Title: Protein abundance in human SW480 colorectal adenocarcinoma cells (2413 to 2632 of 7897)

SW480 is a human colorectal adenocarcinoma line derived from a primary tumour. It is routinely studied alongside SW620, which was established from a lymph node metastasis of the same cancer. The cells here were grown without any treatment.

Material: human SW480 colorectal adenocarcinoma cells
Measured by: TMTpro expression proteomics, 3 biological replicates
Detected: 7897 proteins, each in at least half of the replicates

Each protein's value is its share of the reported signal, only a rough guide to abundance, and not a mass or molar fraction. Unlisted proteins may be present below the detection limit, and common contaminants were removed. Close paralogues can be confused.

2413. SRSF4 (Serine/arginine-rich splicing factor 4); 63 ppm
2414. TATDN1 (Deoxyribonuclease TATDN1); 63 ppm
2415. HMGA2 (High mobility group protein HMGI-C); 63 ppm
2416. FRG1 (Protein FRG1); 63 ppm
2417. GPX1 (Glutathione peroxidase 1); 63 ppm
2418. FAM83H (Protein FAM83H); 63 ppm
2419. EXOSC9 (Exosome complex component RRP45); 63 ppm
2420. NCEH1 (Neutral cholesterol ester hydrolase 1); 63 ppm
2421. DCAF7 (DDB1- and CUL4-associated factor 7); 63 ppm
2422. JPT1 (Jupiter microtubule associated homolog 1); 62 ppm
2423. STAM (Signal transducing adapter molecule 1); 62 ppm
2424. ARL1 (ADP-ribosylation factor-like protein 1); 62 ppm
2425. DHCR24 (Delta(24)-sterol reductase); 62 ppm
2426. CHDH (Choline dehydrogenase, mitochondrial); 62 ppm
2427. ATP6AP1 (V-type proton ATPase subunit S1); 62 ppm
2428. LUC7L (Putative RNA-binding protein Luc7-like 1); 62 ppm
2429. GCLM (Glutamate--cysteine ligase regulatory subunit); 62 ppm
2430. NBAS (NBAS subunit of NRZ tethering complex); 62 ppm
2431. BAZ1A (Bromodomain adjacent to zinc finger domain protein 1A); 62 ppm
2432. YJU2 (Splicing factor YJU2); 62 ppm
2433. STK10 (Serine/threonine-protein kinase 10); 62 ppm
2434. MAN2A1 (Alpha-mannosidase 2); 62 ppm
2435. SAAL1 (Protein SAAL1); 62 ppm
2436. FUCA2 (Plasma alpha-L-fucosidase); 62 ppm
2437. MRPS7 (Small ribosomal subunit protein uS7m); 62 ppm
2438. WTAP (Pre-mRNA-splicing regulator WTAP); 62 ppm
2439. CASKIN2 (Caskin-2); 62 ppm
2440. MARCKSL1 (MARCKS-related protein); 62 ppm
2441. OSBPL9 (Oxysterol-binding protein-related protein 9); 62 ppm
2442. MRPL53 (Large ribosomal subunit protein mL53); 62 ppm
2443. DICER1 (Endoribonuclease Dicer); 62 ppm
2444. SCAF11 (Protein SCAF11); 62 ppm
2445. UBLCP1 (Ubiquitin-like domain-containing CTD phosphatase 1); 61 ppm
2446. CYC1 (Cytochrome c1, heme protein, mitochondrial); 61 ppm
2447. DPF2 (Zinc finger protein ubi-d4); 61 ppm
2448. BPTF (Nucleosome-remodeling factor subunit BPTF); 61 ppm
2449. SPECC1 (Cytospin-B); 61 ppm
2450. SPINT2 (Kunitz-type protease inhibitor 2); 61 ppm
2451. ATP6V0D1 (V-type proton ATPase subunit d 1); 61 ppm
2452. UBE2T (Ubiquitin-conjugating enzyme E2 T); 61 ppm
2453. EFL1 (Elongation factor-like GTPase 1); 61 ppm
2454. RNF114 (E3 ubiquitin-protein ligase RNF114); 61 ppm
2455. NDUFA4 (Cytochrome c oxidase subunit NDUFA4); 61 ppm
2456. PRKAA1 (5'-AMP-activated protein kinase catalytic subunit alpha-1); 61 ppm
2457. CBL (E3 ubiquitin-protein ligase CBL); 61 ppm
2458. SKIC3 (Superkiller complex protein 3); 61 ppm
2459. GUSB (Beta-glucuronidase); 61 ppm
2460. MRPL49 (Large ribosomal subunit protein mL49); 61 ppm
2461. CUX1 (Homeobox protein cut-like 1); 61 ppm
2462. UQCC2 (Ubiquinol-cytochrome c reductase complex assembly factor 2); 61 ppm
2463. PGP (Glycerol-3-phosphate phosphatase); 61 ppm
2464. CTCF (Transcriptional repressor CTCF); 61 ppm
2465. POLR1C (DNA-directed RNA polymerases I and III subunit RPAC1); 61 ppm
2466. YAP1 (Transcriptional coactivator YAP1); 61 ppm
2467. ATP6V0A1 (V-type proton ATPase 116 kDa subunit a 1); 60 ppm
2468. DLGAP5 (Disks large-associated protein 5); 60 ppm
2469. WDR48 (WD repeat-containing protein 48); 60 ppm
2470. PPP2CA (Serine/threonine-protein phosphatase 2A catalytic subunit alpha isoform); 60 ppm
2471. ATL2 (Atlastin-2); 60 ppm
2472. DNAJC5 (DnaJ homolog subfamily C member 5); 60 ppm
2473. UIMC1 (BRCA1-A complex subunit RAP80); 60 ppm
2474. MRPS30 (Large ribosomal subunit protein mL65); 60 ppm
2475. QTRT2 (Queuine tRNA-ribosyltransferase accessory subunit 2); 60 ppm
2476. GOLPH3 (Golgi phosphoprotein 3); 60 ppm
2477. PNKP (Bifunctional polynucleotide phosphatase/kinase); 60 ppm
2478. RLIG1 (RNA ligase 1); 60 ppm
2479. GNAI3 (Guanine nucleotide-binding protein G(i) subunit alpha-3); 60 ppm
2480. CEP350 (Centrosome-associated protein 350); 60 ppm
2481. SLC16A3 (Monocarboxylate transporter 4); 60 ppm
2482. RCL1 (RNA 3'-terminal phosphate cyclase-like protein); 60 ppm
2483. CDC27 (Cell division cycle protein 27 homolog); 60 ppm
2484. ARIH1 (E3 ubiquitin-protein ligase ARIH1); 60 ppm
2485. PIK3C2A (Phosphatidylinositol 4-phosphate 3-kinase C2 domain-containing subunit alpha); 60 ppm
2486. STXBP1 (Syntaxin-binding protein 1); 60 ppm
2487. AIF1L (Allograft inflammatory factor 1-like); 60 ppm
2488. NCDN (Neurochondrin); 60 ppm
2489. HEXIM1 (Protein HEXIM1); 60 ppm
2490. ANKRD28 (Serine/threonine-protein phosphatase 6 regulatory ankyrin repeat subunit A); 60 ppm
2491. MRPS35 (Small ribosomal subunit protein mS35); 60 ppm
2492. MARS2 (Methionine--tRNA ligase, mitochondrial); 60 ppm
2493. ORC3 (Origin recognition complex subunit 3); 60 ppm
2494. WASF2 (Actin-binding protein WASF2); 60 ppm
2495. ASPSCR1 (Tether containing UBX domain for GLUT4); 60 ppm
2496. MED12 (Mediator of RNA polymerase II transcription subunit 12); 59 ppm
2497. VPS36 (Vacuolar protein-sorting-associated protein 36); 59 ppm
2498. GNA13 (Guanine nucleotide-binding protein subunit alpha-13); 59 ppm
2499. SLC38A1 (Sodium-coupled neutral amino acid symporter 1); 59 ppm
2500. POLR1E (DNA-directed RNA polymerase I subunit RPA49); 59 ppm
2501. CCDC137 (Coiled-coil domain-containing protein 137); 59 ppm
2502. ENY2 (Transcription and mRNA export factor ENY2); 59 ppm
2503. SP3 (Transcription factor Sp3); 59 ppm
2504. ARMT1 (Damage-control phosphatase ARMT1); 59 ppm
2505. ZFYVE16 (Zinc finger FYVE domain-containing protein 16); 59 ppm
2506. GRHPR (Glyoxylate reductase/hydroxypyruvate reductase); 59 ppm
2507. ENOPH1 (Enolase-phosphatase E1); 59 ppm
2508. MRPL47 (Large ribosomal subunit protein uL29m); 59 ppm
2509. MRPS5 (Small ribosomal subunit protein uS5m); 59 ppm
2510. TTK (Dual specificity protein kinase TTK); 59 ppm
2511. DCTD (Deoxycytidylate deaminase); 59 ppm
2512. AARS2 (Alanine--tRNA ligase, mitochondrial); 59 ppm
2513. MTX1 (Metaxin-1); 59 ppm
2514. LARP4 (La-related protein 4); 59 ppm
2515. LAMB1 (Laminin subunit beta-1); 59 ppm
2516. FKBP2 (Peptidyl-prolyl cis-trans isomerase FKBP2); 59 ppm
2517. RALA (Ras-related protein Ral-A); 59 ppm
2518. SORL1 (Sortilin-related receptor); 59 ppm
2519. REPS1 (RalBP1-associated Eps domain-containing protein 1); 59 ppm
2520. PLK1 (Serine/threonine-protein kinase PLK1); 59 ppm
2521. SRA1 (Steroid receptor RNA activator 1); 59 ppm
2522. LEMD3 (Inner nuclear membrane protein Man1); 59 ppm
2523. CCS (Copper chaperone for superoxide dismutase); 59 ppm
2524. NAGK (N-acetyl-D-glucosamine kinase); 59 ppm
2525. LARP7 (La-related protein 7); 59 ppm
2526. CHAMP1 (Chromosome alignment-maintaining phosphoprotein 1); 59 ppm
2527. TMEM214 (Transmembrane protein 214); 59 ppm
2528. HKDC1 (Hexokinase HKDC1); 59 ppm
2529. PPIL3 (Peptidyl-prolyl cis-trans isomerase-like 3); 59 ppm
2530. SREK1 (Splicing regulatory glutamine/lysine-rich protein 1); 59 ppm
2531. HDAC4 (Histone deacetylase 4); 59 ppm
2532. MRPL44 (Large ribosomal subunit protein mL44); 59 ppm
2533. SCAF4 (SR-related and CTD-associated factor 4); 59 ppm
2534. SBNO1 (Protein strawberry notch homolog 1); 59 ppm
2535. GTF3C5 (General transcription factor 3C polypeptide 5); 59 ppm
2536. SMC6 (Structural maintenance of chromosomes protein 6); 59 ppm
2537. NFXL1 (NF-X1-type zinc finger protein NFXL1); 58 ppm
2538. EXOSC6 (Exosome complex component MTR3); 58 ppm
2539. IDH3G (Isocitrate dehydrogenase [NAD] subunit gamma, mitochondrial); 58 ppm
2540. URB1 (Nucleolar pre-ribosomal-associated protein 1); 58 ppm
2541. CCDC86 (Coiled-coil domain-containing protein 86); 58 ppm
2542. LZIC (Protein LZIC); 58 ppm
2543. WAPL (Wings apart-like protein homolog); 58 ppm
2544. FAR1 (Fatty acyl-CoA reductase 1); 58 ppm
2545. HPDL (4-hydroxyphenylpyruvate dioxygenase-like protein); 58 ppm
2546. MRPS23 (Small ribosomal subunit protein mS23); 58 ppm
2547. RPP30 (Ribonuclease P protein subunit p30); 58 ppm
2548. CSTB (Cystatin-B); 58 ppm
2549. ABCF3 (ATP-binding cassette sub-family F member 3); 58 ppm
2550. GNPAT (Dihydroxyacetone phosphate acyltransferase); 58 ppm
2551. POF1B (Protein POF1B); 58 ppm
2552. NDUFA7 (NADH dehydrogenase [ubiquinone] 1 alpha subcomplex subunit 7); 58 ppm
2553. PRKCI (Protein kinase C iota type); 58 ppm
2554. USP24 (Ubiquitin carboxyl-terminal hydrolase 24); 58 ppm
2555. PHLDB1 (Pleckstrin homology-like domain family B member 1); 58 ppm
2556. POLR2C (DNA-directed RNA polymerase II subunit RPB3); 58 ppm
2557. H2AC21 (Histone H2A type 2-B); 58 ppm
2558. DHX33 (ATP-dependent RNA helicase DHX33); 58 ppm
2559. DUS3L (tRNA-dihydrouridine(47) synthase [NAD(P)(+)]-like); 58 ppm
2560. MID1 (E3 ubiquitin-protein ligase Midline-1); 58 ppm
2561. GET4 (Golgi to ER traffic protein 4 homolog); 57 ppm
2562. PAIP1 (Polyadenylate-binding protein-interacting protein 1); 57 ppm
2563. AACS (Acetoacetyl-CoA synthetase); 57 ppm
2564. ARFIP2 (Arfaptin-2); 57 ppm
2565. POLA2 (DNA polymerase alpha subunit B); 57 ppm
2566. EEFSEC (Selenocysteine-specific elongation factor); 57 ppm
2567. SERF2 (Small EDRK-rich factor 2); 57 ppm
2568. MAD2L1 (Mitotic spindle assembly checkpoint protein MAD2A); 57 ppm
2569. NDUFS4 (NADH dehydrogenase [ubiquinone] iron-sulfur protein 4, mitochondrial); 57 ppm
2570. SCYL1 (N-terminal kinase-like protein); 57 ppm
2571. PLOD1 (Procollagen-lysine,2-oxoglutarate 5-dioxygenase 1); 57 ppm
2572. CHD8 (Chromodomain-helicase-DNA-binding protein 8); 57 ppm
2573. HAGH (Hydroxyacylglutathione hydrolase, mitochondrial); 57 ppm
2574. NFU1 (NFU1 iron-sulfur cluster scaffold homolog, mitochondrial); 57 ppm
2575. NFYC (Nuclear transcription factor Y subunit gamma); 57 ppm
2576. ANKFY1 (Rabankyrin-5); 57 ppm
2577. CDC16 (Cell division cycle protein 16 homolog); 57 ppm
2578. SPC25 (Kinetochore protein Spc25); 57 ppm
2579. ZCCHC8 (Zinc finger CCHC domain-containing protein 8); 57 ppm
2580. RBX1 (E3 ubiquitin-protein ligase RBX1); 57 ppm
2581. ARHGEF7 (Rho guanine nucleotide exchange factor 7); 57 ppm
2582. SQSTM1 (Sequestosome-1); 57 ppm
2583. GBA1 (Lysosomal acid glucosylceramidase); 57 ppm
2584. HSDL1 (Inactive hydroxysteroid dehydrogenase-like protein 1); 57 ppm
2585. P4HA2 (Prolyl 4-hydroxylase subunit alpha-2); 57 ppm
2586. ASCC3 (Activating signal cointegrator 1 complex subunit 3); 57 ppm
2587. MYH14 (Myosin-14); 57 ppm
2588. TMX3 (Protein disulfide-isomerase TMX3); 57 ppm
2589. SEPHS1 (Selenide, water dikinase 1); 57 ppm
2590. NUDT1 (Oxidized purine nucleoside triphosphate hydrolase); 57 ppm
2591. UTP3 (Something about silencing protein 10); 56 ppm
2592. KIF15 (Kinesin-like protein KIF15); 56 ppm
2593. ANAPC4 (Anaphase-promoting complex subunit 4); 56 ppm
2594. CDK5RAP3 (CDK5 regulatory subunit-associated protein 3); 56 ppm
2595. SRGAP2 (SLIT-ROBO Rho GTPase-activating protein 2); 56 ppm
2596. EMC7 (Endoplasmic reticulum membrane protein complex subunit 7); 56 ppm
2597. FAHD1 (Oxaloacetate tautomerase FAHD1, mitochondrial); 56 ppm
2598. LPCAT2 (Lysophosphatidylcholine acyltransferase 2); 56 ppm
2599. MRPL40 (Large ribosomal subunit protein mL40); 56 ppm
2600. SNAP29 (Synaptosomal-associated protein 29); 56 ppm
2601. MRPL46 (Large ribosomal subunit protein mL46); 56 ppm
2602. GLB1 (Beta-galactosidase); 56 ppm
2603. AKAP13 (A-kinase anchor protein 13); 56 ppm
2604. NUCKS1 (Nuclear ubiquitous casein and cyclin-dependent kinase substrate 1); 56 ppm
2605. YTHDC1 (YTH domain-containing protein 1); 56 ppm
2606. BABAM1 (BRISC and BRCA1-A complex member 1); 56 ppm
2607. SUCLG2 (Succinate--CoA ligase [GDP-forming] subunit beta, mitochondrial); 56 ppm
2608. ITGB5 (Integrin beta-5); 56 ppm
2609. ABCB10 (ATP-binding cassette sub-family B member 10, mitochondrial); 56 ppm
2610. AKT1 (RAC-alpha serine/threonine-protein kinase); 56 ppm
2611. CHMP4A (Charged multivesicular body protein 4a); 56 ppm
2612. ATAD1 (Outer mitochondrial transmembrane helix translocase); 56 ppm
2613. MOV10 (Helicase MOV-10); 56 ppm
2614. IKBKG (NF-kappa-B essential modulator); 56 ppm
2615. MALT1 (Mucosa-associated lymphoid tissue lymphoma translocation protein 1); 56 ppm
2616. TRA2A (Transformer-2 protein homolog alpha); 56 ppm
2617. KAT7 (Histone acetyltransferase KAT7); 56 ppm
2618. HPCAL1 (Hippocalcin-like protein 1); 56 ppm
2619. EVPL (Envoplakin); 56 ppm
2620. VPS53 (Vacuolar protein sorting-associated protein 53 homolog); 55 ppm
2621. AFF4 (AF4/FMR2 family member 4); 55 ppm
2622. RNPS1 (RNA-binding protein with serine-rich domain 1); 55 ppm
2623. STK26 (Serine/threonine-protein kinase 26); 55 ppm
2624. MRRF (Ribosome-recycling factor, mitochondrial); 55 ppm
2625. PTBP3 (Polypyrimidine tract-binding protein 3); 55 ppm
2626. ARHGEF5 (Rho guanine nucleotide exchange factor 5); 55 ppm
2627. DPP7 (Dipeptidyl peptidase 2); 55 ppm
2628. CIAO1 (Probable cytosolic iron-sulfur protein assembly protein CIAO1); 55 ppm
2629. MAPK13 (Mitogen-activated protein kinase 13); 55 ppm
2630. ERAP1 (Endoplasmic reticulum aminopeptidase 1); 55 ppm
2631. USP8 (Ubiquitin carboxyl-terminal hydrolase 8); 55 ppm
2632. TLK2 (Serine/threonine-protein kinase tousled-like 2); 55 ppm